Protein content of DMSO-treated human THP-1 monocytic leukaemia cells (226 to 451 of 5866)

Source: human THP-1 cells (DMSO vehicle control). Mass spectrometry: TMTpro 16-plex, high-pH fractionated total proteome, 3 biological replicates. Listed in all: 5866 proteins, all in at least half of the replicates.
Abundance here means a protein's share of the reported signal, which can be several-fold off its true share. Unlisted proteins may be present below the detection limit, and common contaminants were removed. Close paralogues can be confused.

226. Splicing factor 3B subunit 1 (SF3B1) [O75533]; 0.074%
227. Serine/threonine-protein phosphatase 2A 65 kDa regulatory subunit A alpha isoform (PPP2R1A) [P30153]; 0.074%
228. Caprin-1 (CAPRIN1) [Q14444]; 0.073%
229. Aminopeptidase B (RNPEP) [Q9H4A4]; 0.073%
230. Poly(U)-binding-splicing factor PUF60 (PUF60) [Q9UHX1]; 0.073%
231. Dedicator of cytokinesis protein 2 (DOCK2) [Q92608]; 0.073%
232. Importin-5 (IPO5) [O00410]; 0.072%
233. Small ribosomal subunit protein eS1 (RPS3A) [P61247]; 0.072%
234. Heterogeneous nuclear ribonucleoprotein A1 (HNRNPA1) [P09651]; 0.072%
235. Exportin-5 (XPO5) [Q9HAV4]; 0.072%
236. Malate dehydrogenase, cytoplasmic (MDH1) [P40925]; 0.072%
237. Pericentriolar material 1 protein (PCM1) [Q15154]; 0.072%
238. Staphylococcal nuclease domain-containing protein 1 (SND1) [Q7KZF4]; 0.071%
239. Transportin-1 (TNPO1) [Q92973]; 0.071%
240. Small ribosomal subunit protein uS5 (RPS2) [P15880]; 0.071%
241. 26S proteasome regulatory subunit 6A (PSMC3) [P17980]; 0.071%
242. Probable ATP-dependent RNA helicase DDX46 (DDX46) [Q7L014]; 0.071%
243. Kinectin (KTN1) [Q86UP2]; 0.071%
244. Liver carboxylesterase 1 (CES1) [P23141]; 0.071%
245. Transgelin-2 (TAGLN2) [P37802]; 0.071%
246. UDP-glucose:glycoprotein glucosyltransferase 1 (UGGT1) [Q9NYU2]; 0.071%
247. Splicing factor 3B subunit 3 (SF3B3) [Q15393]; 0.071%
248. Galectin-1 (LGALS1) [P09382]; 0.071%
249. Histone H1.4 (H1-4) [P10412]; 0.07%
250. Small ribosomal subunit protein RACK1 (RACK1) [P63244]; 0.07%
251. Dynamin-1-like protein (DNM1L) [O00429]; 0.07%
252. Sodium/potassium-transporting ATPase subunit alpha-1 (ATP1A1) [P05023]; 0.07%
253. Aldehyde dehydrogenase, mitochondrial (ALDH2) [P05091]; 0.07%
254. Lysine--tRNA ligase (KARS1) [Q15046]; 0.07%
255. Sister chromatid cohesion protein PDS5 homolog A (PDS5A) [Q29RF7]; 0.07%
256. Protein RRP5 homolog (PDCD11) [Q14690]; 0.069%
257. Elongation factor Tu, mitochondrial (TUFM) [P49411]; 0.069%
258. Core histone macro-H2A.1 (MACROH2A1) [O75367]; 0.069%
259. Arginine--tRNA ligase, cytoplasmic (RARS1) [P54136]; 0.068%
260. Serrate RNA effector molecule homolog (SRRT) [Q9BXP5]; 0.068%
261. Multifunctional protein CAD (CAD) [P27708]; 0.068%
262. THO complex subunit 2 (THOC2) [Q8NI27]; 0.068%
263. RuvB-like 1 (RUVBL1) [Q9Y265]; 0.068%
264. DnaJ homolog subfamily C member 7 (DNAJC7) [Q99615]; 0.068%
265. Vesicle-fusing ATPase (NSF) [P46459]; 0.068%
266. Prostaglandin E synthase 3 (PTGES3) [Q15185]; 0.068%
267. Interleukin enhancer-binding factor 2 (ILF2) [Q12905]; 0.068%
268. Purine nucleoside phosphorylase (PNP) [P00491]; 0.068%
269. Trifunctional enzyme subunit beta, mitochondrial (HADHB) [P55084]; 0.067%
270. Glutathione S-transferase P (GSTP1) [P09211]; 0.067%
271. Myb-binding protein 1A (MYBBP1A) [Q9BQG0]; 0.067%
272. 26S proteasome regulatory subunit 8 (PSMC5) [P62195]; 0.067%
273. Pinin (PNN) [Q9H307]; 0.067%
274. Actin-related protein 3 (ACTR3) [P61158]; 0.067%
275. Heterogeneous nuclear ribonucleoprotein R (HNRNPR) [O43390]; 0.067%
276. HEAT repeat-containing protein 1 (HEATR1) [Q9H583]; 0.067%
277. Serine/threonine-protein kinase PAK 2 (PAK2) [Q13177]; 0.067%
278. Phosphoglycerate mutase 1 (PGAM1) [P18669]; 0.066%
279. Nuclear pore complex protein Nup133 (NUP133) [Q8WUM0]; 0.066%
280. 6-phosphogluconate dehydrogenase, decarboxylating (PGD) [P52209]; 0.066%
281. Eukaryotic translation initiation factor 3 subunit C (EIF3C) [Q99613]; 0.066%
282. Heterogeneous nuclear ribonucleoprotein L (HNRNPL) [P14866]; 0.065%
283. Eukaryotic translation initiation factor 3 subunit H (EIF3H) [O15372]; 0.065%
284. Hepatoma-derived growth factor (HDGF) [P51858]; 0.065%
285. Large ribosomal subunit protein uL23 (RPL23A) [P62750]; 0.065%
286. Adenylosuccinate synthetase isozyme 2 (ADSS2) [P30520]; 0.065%
287. Small ribosomal subunit protein eS17 (RPS17) [P08708]; 0.065%
288. Bifunctional phosphoribosylaminoimidazole carboxylase/phosphoribosylaminoimidazole succinocarboxamide synthetase (PAICS) [P22234]; 0.064%
289. Host cell factor 1 (HCFC1) [P51610]; 0.064%
290. Vacuolar protein sorting-associated protein 35 (VPS35) [Q96QK1]; 0.064%
291. Importin-7 (IPO7) [O95373]; 0.064%
292. ATP-binding cassette sub-family E member 1 (ABCE1) [P61221]; 0.063%
293. Non-POU domain-containing octamer-binding protein (NONO) [Q15233]; 0.063%
294. Leucine-rich repeat flightless-interacting protein 1 (LRRFIP1) [Q32MZ4]; 0.063%
295. Aconitate hydratase, mitochondrial (ACO2) [Q99798]; 0.062%
296. Aspartate--tRNA ligase, cytoplasmic (DARS1) [P14868]; 0.062%
297. Ubiquitin-associated protein 2-like (UBAP2L) [Q14157]; 0.062%
298. Ubiquitin-ribosomal protein eS31 fusion protein (RPS27A) [P62979]; 0.062%
299. Dolichyl-diphosphooligosaccharide--protein glycosyltransferase subunit 1 (RPN1) [P04843]; 0.062%
300. Parkinson disease protein 7 (PARK7) [Q99497]; 0.062%
301. Nuclear migration protein nudC (NUDC) [Q9Y266]; 0.062%
302. 26S proteasome regulatory subunit 4 (PSMC1) [P62191]; 0.062%
303. Ran GTPase-activating protein 1 (RANGAP1) [P46060]; 0.061%
304. ATP-dependent RNA helicase DDX18 (DDX18) [Q9NVP1]; 0.061%
305. Poly(rC)-binding protein 1 (PCBP1) [Q15365]; 0.061%
306. Metastasis-associated protein MTA2 (MTA2) [O94776]; 0.061%
307. Probable ATP-dependent RNA helicase DDX5 (DDX5) [P17844]; 0.061%
308. Dedicator of cytokinesis protein 8 (DOCK8) [Q8NF50]; 0.061%
309. Large ribosomal subunit protein uL18 (RPL5) [P46777]; 0.061%
310. Hsp90 co-chaperone Cdc37 (CDC37) [Q16543]; 0.061%
311. Serpin H1 (SERPINH1) [P50454]; 0.061%
312. Cullin-1 (CUL1) [Q13616]; 0.061%
313. eIF5-mimic protein 2 (BZW1) [Q7L1Q6]; 0.06%
314. Fumarate hydratase, mitochondrial (FH) [P07954]; 0.06%
315. Actin-related protein 2 (ACTR2) [P61160]; 0.06%
316. Proteasome adapter and scaffold protein ECM29 (ECPAS) [Q5VYK3]; 0.06%
317. DNA mismatch repair protein Msh2 (MSH2) [P43246]; 0.06%
318. Phosphatidylinositol 3,4,5-trisphosphate 5-phosphatase 1 (INPP5D) [Q92835]; 0.06%
319. Large ribosomal subunit protein uL4 (RPL4) [P36578]; 0.059%
320. Protein arginine N-methyltransferase 1 (PRMT1) [Q99873]; 0.059%
321. Annexin A4 (ANXA4) [P09525]; 0.059%
322. Protein kinase C delta type (PRKCD) [Q05655]; 0.059%
323. CYFIP-related Rac1 interactor B (CYRIB) [Q9NUQ9]; 0.059%
324. Transcription elongation factor SPT5 (SUPT5H) [O00267]; 0.059%
325. 26S proteasome non-ATPase regulatory subunit 3 (PSMD3) [O43242]; 0.059%
326. 26S proteasome non-ATPase regulatory subunit 13 (PSMD13) [Q9UNM6]; 0.059%
327. Serine/arginine repetitive matrix protein 2 (SRRM2) [Q9UQ35]; 0.059%
328. ATP-dependent RNA helicase DDX1 (DDX1) [Q92499]; 0.059%
329. Eukaryotic translation initiation factor 2 subunit 2 (EIF2S2) [P20042]; 0.059%
330. Large ribosomal subunit protein eL8 (RPL7A) [P62424]; 0.059%
331. La-related protein 1 (LARP1) [Q6PKG0]; 0.059%
332. Eukaryotic translation initiation factor 3 subunit B (EIF3B) [P55884]; 0.059%
333. Puromycin-sensitive aminopeptidase (NPEPPS) [P55786]; 0.059%
334. Unconventional myosin-If (MYO1F) [O00160]; 0.058%
335. Spectrin beta chain, non-erythrocytic 1 (SPTBN1) [Q01082]; 0.058%
336. ADP/ATP translocase 3 (SLC25A6) [P12236]; 0.058%
337. Coatomer subunit delta (ARCN1) [P48444]; 0.058%
338. Fermitin family homolog 3 (FERMT3) [Q86UX7]; 0.058%
339. Peptidyl-prolyl cis-trans isomerase FKBP4 (FKBP4) [Q02790]; 0.058%
340. DNA-directed RNA polymerase II subunit RPB1 (POLR2A) [P24928]; 0.058%
341. [F-actin]-monooxygenase MICAL1 (MICAL1) [Q8TDZ2]; 0.058%
342. 17S U2 SnRNP complex component HTATSF1 (HTATSF1) [O43719]; 0.058%
343. E3 ubiquitin/ISG15 ligase TRIM25 (TRIM25) [Q14258]; 0.058%
344. Heat shock 70 kDa protein 1B (HSPA1B) [P0DMV9]; 0.058%
345. Elongation factor 1-beta (EEF1B2) [P24534]; 0.058%
346. Hsc70-interacting protein (ST13) [P50502]; 0.058%
347. Large ribosomal subunit protein uL6 (RPL9) [P32969]; 0.057%
348. ATP-dependent RNA helicase DHX15 (DHX15) [O43143]; 0.057%
349. Proteasome activator complex subunit 1 (PSME1) [Q06323]; 0.057%
350. Nuclear cap-binding protein subunit 1 (NCBP1) [Q09161]; 0.057%
351. Heterogeneous nuclear ribonucleoprotein H (HNRNPH1) [P31943]; 0.057%
352. CCR4-NOT transcription complex subunit 1 (CNOT1) [A5YKK6]; 0.057%
353. Symplekin (SYMPK) [Q92797]; 0.057%
354. Heterogeneous nuclear ribonucleoprotein A/B (HNRNPAB) [Q99729]; 0.057%
355. Peptidyl-prolyl cis-trans isomerase H (PPIH) [O43447]; 0.057%
356. 26S proteasome non-ATPase regulatory subunit 12 (PSMD12) [O00232]; 0.057%
357. EH domain-containing protein 4 (EHD4) [Q9H223]; 0.056%
358. Dynamin-like GTPase OPA1, mitochondrial (OPA1) [O60313]; 0.056%
359. Double-stranded RNA-specific adenosine deaminase (ADAR) [P55265]; 0.056%
360. Structural maintenance of chromosomes flexible hinge domain-containing protein 1 (SMCHD1) [A6NHR9]; 0.056%
361. Major vault protein (MVP) [Q14764]; 0.056%
362. Regulator of nonsense transcripts 1 (UPF1) [Q92900]; 0.056%
363. DNA repair protein RAD50 (RAD50) [Q92878]; 0.056%
364. Ubiquitin carboxyl-terminal hydrolase 14 (USP14) [P54578]; 0.056%
365. PC4 and SFRS1-interacting protein (PSIP1) [O75475]; 0.056%
366. NAD-dependent malic enzyme, mitochondrial (ME2) [P23368]; 0.056%
367. Nucleoside diphosphate kinase B (NME2) [P22392]; 0.056%
368. Unconventional myosin-XVIIIa (MYO18A) [Q92614]; 0.056%
369. Protein transport protein Sec31A (SEC31A) [O94979]; 0.056%
370. ATP-dependent 6-phosphofructokinase, platelet type (PFKP) [Q01813]; 0.056%
371. ATP-binding cassette sub-family F member 2 (ABCF2) [Q9UG63]; 0.055%
372. High mobility group protein B1 (HMGB1) [P09429]; 0.055%
373. SWI/SNF-related matrix-associated actin-dependent regulator of chromatin subfamily A member 2 (SMARCA2) [P51531]; 0.055%
374. Actin-related protein 2/3 complex subunit 2 (ARPC2) [O15144]; 0.055%
375. Protein SON (SON) [P18583]; 0.055%
376. Ubiquitin-like modifier-activating enzyme 6 (UBA6) [A0AVT1]; 0.055%
377. Pre-mRNA-processing factor 6 (PRPF6) [O94906]; 0.055%
378. AP-2 complex subunit alpha-1 (AP2A1) [O95782]; 0.055%
379. Signal recognition particle subunit SRP72 (SRP72) [O76094]; 0.055%
380. Nardilysin (NRDC) [O43847]; 0.055%
381. ADP-ribosylation factor 1 (ARF1) [P84077]; 0.054%
382. Small ribosomal subunit protein uS2 (RPSA) [P08865]; 0.054%
383. Thyroid hormone receptor-associated protein 3 (THRAP3) [Q9Y2W1]; 0.054%
384. Peroxisomal multifunctional enzyme type 2 (HSD17B4) [P51659]; 0.054%
385. Tudor domain-containing protein 7 (TDRD7) [Q8NHU6]; 0.054%
386. Dihydrolipoyl dehydrogenase, mitochondrial (DLD) [P09622]; 0.054%
387. Heat shock protein beta-1 (HSPB1) [P04792]; 0.054%
388. C-Jun-amino-terminal kinase-interacting protein 4 (SPAG9) [O60271]; 0.054%
389. Isoleucine--tRNA ligase, mitochondrial (IARS2) [Q9NSE4]; 0.054%
390. Intermembrane lipid transfer protein VPS13C (VPS13C) [Q709C8]; 0.054%
391. Small ribosomal subunit protein eS10 (RPS10) [P46783]; 0.054%
392. RNA-binding protein 25 (RBM25) [P49756]; 0.054%
393. Dolichyl-diphosphooligosaccharide--protein glycosyltransferase subunit 2 (RPN2) [P04844]; 0.054%
394. Lamina-associated polypeptide 2, isoform alpha (TMPO) [P42166]; 0.054%
395. Coatomer subunit beta' (COPB2) [P35606]; 0.053%
396. Replication protein A 70 kDa DNA-binding subunit (RPA1) [P27694]; 0.053%
397. UTP--glucose-1-phosphate uridylyltransferase (UGP2) [Q16851]; 0.053%
398. Ribonucleases P/MRP protein subunit POP1 (POP1) [Q99575]; 0.053%
399. Clustered mitochondria protein homolog (CLUH) [O75153]; 0.053%
400. Ataxin-2-like protein (ATXN2L) [Q8WWM7]; 0.053%
401. Heterogeneous nuclear ribonucleoprotein D-like (HNRNPDL) [O14979]; 0.053%
402. Heat shock 70 kDa protein 4L (HSPA4L) [O95757]; 0.053%
403. FACT complex subunit SSRP1 (SSRP1) [Q08945]; 0.053%
404. Eukaryotic translation initiation factor 2 subunit 3 (EIF2S3) [P41091]; 0.052%
405. Large ribosomal subunit protein uL1 (RPL10A) [P62906]; 0.052%
406. Sterol carrier protein 2 (SCP2) [P22307]; 0.052%
407. Heterogeneous nuclear ribonucleoprotein D0 (HNRNPD) [Q14103]; 0.052%
408. Heterogeneous nuclear ribonucleoprotein U-like protein 2 (HNRNPUL2) [Q1KMD3]; 0.052%
409. Eukaryotic translation initiation factor 3 subunit D (EIF3D) [O15371]; 0.052%
410. Nuclear pore complex protein Nup205 (NUP205) [Q92621]; 0.052%
411. Insulin-degrading enzyme (IDE) [P14735]; 0.052%
412. Delta(3,5)-Delta(2,4)-dienoyl-CoA isomerase, mitochondrial (ECH1) [Q13011]; 0.052%
413. 5'-3' exoribonuclease 2 (XRN2) [Q9H0D6]; 0.052%
414. DNA-directed RNA polymerase II subunit RPB2 (POLR2B) [P30876]; 0.052%
415. Small ribosomal subunit protein eS7 (RPS7) [P62081]; 0.052%
416. Glutamine--fructose-6-phosphate aminotransferase [isomerizing] 1 (GFPT1) [Q06210]; 0.052%
417. CCAAT/enhancer-binding protein zeta (CEBPZ) [Q03701]; 0.052%
418. 2,4-dienoyl-CoA reductase [(3E)-enoyl-CoA-producing], mitochondrial (DECR1) [Q16698]; 0.052%
419. Elongation factor 1-delta (EEF1D) [P29692]; 0.051%
420. Protein phosphatase 1G (PPM1G) [O15355]; 0.051%
421. Coatomer subunit gamma-1 (COPG1) [Q9Y678]; 0.051%
422. Guanine nucleotide-binding protein G(i) subunit alpha-2 (GNAI2) [P04899]; 0.051%
423. Nuclear pore membrane glycoprotein 210 (NUP210) [Q8TEM1]; 0.051%
424. Lamin-B2 (LMNB2) [Q03252]; 0.051%
425. GTP-binding protein 4 (GTPBP4) [Q9BZE4]; 0.051%
426. SWI/SNF complex subunit SMARCC1 (SMARCC1) [Q92922]; 0.051%
427. Rho GDP-dissociation inhibitor 2 (ARHGDIB) [P52566]; 0.051%
428. 26S proteasome regulatory subunit 7 (PSMC2) [P35998]; 0.051%
429. Hematopoietic lineage cell-specific protein (HCLS1) [P14317]; 0.05%
430. Nuclear pore complex protein Nup98-Nup96 (NUP98) [P52948]; 0.05%
431. Nucleobindin-2 (NUCB2) [P80303]; 0.05%
432. Eukaryotic translation initiation factor 3 subunit L (EIF3L) [Q9Y262]; 0.05%
433. Ribonuclease inhibitor (RNH1) [P13489]; 0.05%
434. Thioredoxin (TXN) [P10599]; 0.05%
435. Sister chromatid cohesion protein PDS5 homolog B (PDS5B) [Q9NTI5]; 0.05%
436. DNA-binding protein SATB1 (SATB1) [Q01826]; 0.05%
437. SWI/SNF complex subunit SMARCC2 (SMARCC2) [Q8TAQ2]; 0.05%
438. RNA-binding motif protein, X chromosome (RBMX) [P38159]; 0.05%
439. Calponin-2 (CNN2) [Q99439]; 0.05%
440. Exportin-7 (XPO7) [Q9UIA9]; 0.05%
441. RNA cytidine acetyltransferase (NAT10) [Q9H0A0]; 0.05%
442. Protein RCC2 (RCC2) [Q9P258]; 0.05%
443. Cytoplasmic dynein 1 light intermediate chain 1 (DYNC1LI1) [Q9Y6G9]; 0.05%
444. Far upstream element-binding protein 1 (FUBP1) [Q96AE4]; 0.05%
445. Small ribosomal subunit protein uS4 (RPS9) [P46781]; 0.05%
446. Extended synaptotagmin-1 (ESYT1) [Q9BSJ8]; 0.05%
447. Phenylalanine--tRNA ligase beta subunit (FARSB) [Q9NSD9]; 0.049%
448. Large ribosomal subunit protein uL30 (RPL7) [P18124]; 0.049%
449. Wings apart-like protein homolog (WAPL) [Q7Z5K2]; 0.049%
450. CLIP-associating protein 2 (CLASP2) [O75122]; 0.049%
451. Cohesin subunit SA-2 (STAG2) [Q8N3U4]; 0.049%